## Large ribosomal subunit protein eL22 (Rpl22) in Rattus norvegicus

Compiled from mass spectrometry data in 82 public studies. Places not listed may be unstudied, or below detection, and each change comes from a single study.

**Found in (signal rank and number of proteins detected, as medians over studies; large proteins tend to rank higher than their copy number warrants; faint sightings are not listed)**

- INS-1E cells	no. 140 of 10000 (1 study)
- bone marrow mesenchymal stromal cells	no. 190 of 7300 (1 study)
- NR8383 cells	no. 250 of 6000 (1 study)
- spleen	no. 170 of 2600 (1 study)
- kidney tubules	no. 360 of 5900 (1 study)
- skeletal muscle	no. 250 of 2600 (2 studies, 170 to 340)
- glomerulus	no. 410 of 6200 (1 study)
- testis	no. 300 of 3000 (4 studies, 110 to 360)
- lung	no. 400 of 5100 (3 studies, 210 to 4500)
- periodontal ligament	no. 140 of 600 (1 study)
- blood	no. 220 of 1400 (1 study)
- prostate	no. 380 of 3900 (1 study)
- liver	no. 340 of 2900 (10 studies, middle half 240 to 420)
- spinal cord	no. 460 of 4900 (3 studies, 330 to 1700)
- atrial cardiomyocytes	no. 450 of 4400 (1 study)
- astrocytes	no. 330 of 2200 (2 studies, 320 to 340)
- submandibular gland	no. 490 of 4700 (1 study)
- kidney	no. 470 of 4000 (6 studies, 230 to 570)
- primary hepatocytes	no. 380 of 2200 (1 study)
- PC12 cells	no. 530 of 3600 (1 study)
- RCS cells	no. 550 of 3400 (1 study)
- muscle	no. 390 of 1400 (1 study)
- ovary	no. 530 of 2400 (1 study)
- cerebral cortex	no. 680 of 3900 (1 study)
- R28 cells	no. 780 of 4200 (1 study)
- cardiomyocytes	no. 720 of 3500 (4 studies, 180 to 1700)
- trigeminal ganglion	no. 890 of 4800 (1 study)
- heart	no. 630 of 2000 (9 studies, middle half 480 to 760)
- oligodendrocyte precursor cells	no. 860 of 3400 (1 study)
- ependymal cells	no. 500 of 1100 (1 study)
- heart left ventricle	no. 900 of 3400 (3 studies, 630 to 2400)
- spinal dorsal horn	no. 640 of 1700 (1 study)
- C6 cells	no. 430 of 770 (1 study)
- heart ventricle	no. 780 of 2100 (1 study)
- brain	no. 1000 of 3000 (8 studies, middle half 710 to 1200)
- left ventricle	no. 1400 of 5400 (1 study)
- medial amygdala	no. 1300 of 4500 (1 study)
- spermatids	no. 1300 of 4200 (1 study)
- right atrium	no. 1600 of 5700 (1 study)
- spermatocytes	no. 1400 of 4300 (1 study)
- right ventricle	no. 1200 of 3200 (2 studies, 510 to 1900)
- hippocampus	no. 1400 of 4400 (9 studies, middle half 1300 to 2200)
- bronchoalveolar lavage fluid	no. 740 of 1100 (1 study)
- left atrium	no. 1700 of 5600 (1 study)
- Sertoli cells	no. 1600 of 4400 (1 study)
- cerebellum molecular layer	no. 1700 of 5100 (1 study)
- cardiac fibroblasts	no. 1300 of 2800 (1 study)
- neocortex	no. 1500 of 3300 (1 study)
- cortical neurons	no. 1800 of 4700 (1 study)
- nucleus accumbens	no. 2100 of 5900 (2 studies, 1800 to 2400)
- cardiomyocyte-neuron co-culture	no. 1500 of 2500 (1 study)
- frontal cortex	no. 2500 of 5800 (2 studies, 740 to 4200)
- cerebellar white matter	no. 2400 of 4900 (1 study)
- medial prefrontal cortex	no. 2900 of 4500 (1 study)

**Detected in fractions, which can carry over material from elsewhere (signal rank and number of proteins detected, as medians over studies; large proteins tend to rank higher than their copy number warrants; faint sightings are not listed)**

- INS-1E cells, membranes	no. 79 of 9300 (1 study)
- INS-1E cells, nucleus	no. 130 of 9300 (1 study)
- INS-1E cells, cytoplasm	no. 370 of 6800 (1 study)
- brain, synaptic vesicles	no. 280 of 3200 (1 study)
- spermatids, manchette	no. 280 of 1700 (1 study)
- liver, microsomes	no. 520 of 5400 (1 study)

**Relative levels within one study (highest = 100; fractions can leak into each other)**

- liver 100, spleen 72, skeletal muscle 47, kidney 42, down to brain 26
- liver 100, testis 77, kidney 64, brain 43
- fractions of INS-1E cells: nucleus 100, membranes 78, whole 50, cytoplasm 31

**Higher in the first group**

- right cerebral cortex of adult rats; MCAO with 7 days reperfusion vs sham: 1.7x (n=4)
- membrane-enriched fraction of rat L6 myoblast cell line differentiated into myotubes; 7-day myotubes vs undifferentiated myoblasts: 1.4x (n=3)
- liver microsomal fraction of adult male Wistar rats; morphine (10 mg/kg daily, 10 days) vs saline control: 2x (n=3)

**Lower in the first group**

- cerebral arteries of spontaneously hypertensive rats vs cerebral arteries of Wistar Kyoto rats; spontaneously hypertensive vs normotensive Wistar Kyoto rats at 30 weeks: 1.9x (n=4)

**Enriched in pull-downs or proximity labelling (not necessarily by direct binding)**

- RFP-Trap pull-downs from neonatal rat ventricular myocytes; PDE3A1-mCherry pull-down vs mCherry alone: quantified only in PDE3A1 bait (n=3)
- RFP-Trap pull-downs from neonatal rat ventricular myocytes; PDE3A2-mCherry pull-down vs mCherry alone: quantified only in PDE3A2 bait (n=3)

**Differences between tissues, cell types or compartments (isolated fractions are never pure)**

- Rattus norvegicus; brain vs liver: 2.2x lower (n=3)
- Rattus norvegicus; cardiac fibroblasts vs cardiomyocytes: 1.5x lower (n=3)
- Rattus norvegicus INS-1E cells; cytoplasm vs total lysate: 2.3x lower (n=3)
- Rattus norvegicus INS-1E cells; nucleus vs total lysate: 1.9x higher (n=3)
- Rattus norvegicus; kidney vs liver: 1.6x lower (n=3)
- Rattus norvegicus; liver vs brain: 3.5x higher (n=8, technical repeats)
- Rattus norvegicus; lung vs kidney: 1.5x lower (n=4)
- Rattus norvegicus; skeletal muscle vs liver, both fresh frozen: 2.7x lower (n=4)
- Rattus norvegicus; testis vs liver, both fresh frozen: 1.7x lower (n=4)